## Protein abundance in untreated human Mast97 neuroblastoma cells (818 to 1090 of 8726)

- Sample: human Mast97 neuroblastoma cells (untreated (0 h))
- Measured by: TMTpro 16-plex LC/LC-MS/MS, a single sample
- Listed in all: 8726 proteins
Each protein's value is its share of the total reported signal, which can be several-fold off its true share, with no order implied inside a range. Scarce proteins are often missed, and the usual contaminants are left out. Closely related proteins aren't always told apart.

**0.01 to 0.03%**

- ACADVL
- ACTL6A
- ACTR3
- ADK
- AFG3L2
- AIFM1
- AKAP12
- ALDH16A1
- ANP32E
- ANXA2
- AP1B1
- AP2A1
- AP2A2
- AP2B1
- AP3B1
- AP3M1
- AP3M2
- APEX1
- API5
- ARHGAP1
- ARHGDIA
- ARHGEF2
- ARPC5
- ATF1
- ATP1A3
- ATP5IF1
- ATRX
- B4DPT4 cDNA FLJ59732, highly similar to Septin-6
- B4DTK3 cDNA FLJ57891, highly similar to Tropomyosin beta chain
- BANF1
- BOP1
- BZW1
- CAB39
- CAD
- CAPNS1
- CASP8AP2
- CAT
- CBFB
- CCDC124
- CCDC6
- CDK1
- CELF1
- CHERP
- CHMP4B
- CKAP5
- CLASP1
- CLNS1A
- CLTB
- CLUH
- CNOT1
- CNPY3
- COPB2
- CORO1A
- COX4I1
- CPSF6
- CPSF7
- CRABP2
- CTNNB1
- CTNND1
- CYCS
- DAZAP1
- DCTN2
- DCX
- DDX19A
- DDX19B
- DDX27
- DDX3Y
- DDX42
- DENR
- DHCR24
- DHX15
- DNAJB1
- DNM2
- DNM3
- DNMT1
- DOCK7
- DPYS
- DTYMK
- DYNC1LI1
- DYNC1LI2
- EIF2A
- EIF3G
- EIF4B
- ELAVL1
- ELOC
- ENAH
- FAM98A
- FAM98B
- FBL
- FDFT1
- FERMT2
- FLOT1
- FTSJ3
- FUS
- GABARAPL1
- GFPT1
- GLOD4
- GLS
- GNB1
- GNB2
- GPRIN1
- GPX1
- GRB2
- GSS
- GSTO1
- H0YHG0 DnaJ homolog subfamily C member 14
- HADHB
- HAX1
- HDHD5
- HMGB1
- HMGCS1
- HNRNPLL
- HSD17B4
- HSPB1
- HTATSF1
- IPO5
- JPT1
- KIF2A
- KIF2A_61602173_748aa
- KPNA2
- LIG3
- LMAN1
- LRRC40
- LSS
- MAP2K1
- MAP2K6
- MAT2B
- MBD3
- METAP1
- MRPL19
- MSH6
- MTA3
- MTREX
- MYBBP1A
- MYCN
- MYEF2
- MYL12B
- MYO1B
- NAA16
- NCS1
- NDUFA8
- NDUFB11
- NDUFS2
- NHLRC2
- NIF3L1
- NIT2
- NOC4L
- NOL11
- NPLOC4
- NSRP1
- NUCB1
- NUDT21
- NUP133
- NUP153
- PABPN1
- PAFAH1B1
- PARK7
- PBRM1
- PES1
- PFDN2
- PGAM1
- PGAM2
- PGAM5
- PGM1
- PGRMC2
- PLAA
- PLOD3
- PLPBP
- PNN
- POLD1
- POLDIP3
- PPIE
- PPIF
- PPM1G
- PPP1CB
- PPP1R9B
- PRKAR2A
- PRPF3
- PRPF4
- PRPSAP1
- PRRC2C
- PSMA6
- PSMB1
- PSMB5
- PSMC3
- PSMD1
- PSMD3
- PSMD8
- PTBP1
- PTGES3L-AARSD1
- PURA
- Q8NFH9 MLL/SEPTIN6 fusion protein
- Q96MD3 cDNA FLJ32537 fis, clone SMINT2000400, highly similar to Homo sapiens FRG1 mRNA
- QARS1
- RAB10
- RAB12
- RAB18
- RAB18_27793271_170aa
- RAB6B
- RAB8A
- RAC1
- RAC2
- RAC3
- RARS1
- RBM25
- RCN2
- RECQL
- REEP5
- RFC2
- RPL22
- RPL22L1
- RPL24
- RPS5
- RTN4
- RTRAF
- SAE1
- SAFB2
- SARNP
- SART1
- SCRN1
- SEC24D
- SERBP1
- SERPINH1
- SF3A2
- SGTA
- SLC9B2
- SMARCC2
- SMARCE1
- SMC4
- SMCHD1
- SNW1
- SON
- SORD
- SRP68
- SRP72
- SRPK1
- SRPK2
- STAG2
- STK39
- STMN4
- SUGP2
- SUPT5H
- SYNE2
- T2DQ69 MAP3K3/DDX42 fusion protein 1
- TAGLN3
- TARDBP
- TBCE
- TBL3
- TBRG4
- TCOF1
- THRAP3
- TMED7
- TNPO1
- TNPO2
- TOP1MT
- TPT1
- TRAP1
- TRNT1
- TROPH
- TTC1
- TTN
- UBA2
- UBE2O
- UBXN1
- UGDH
- UGGT1
- UPF1
- UQCRC1
- VGF
- VPS4A
- WDR1
- WDR5
- ZNF638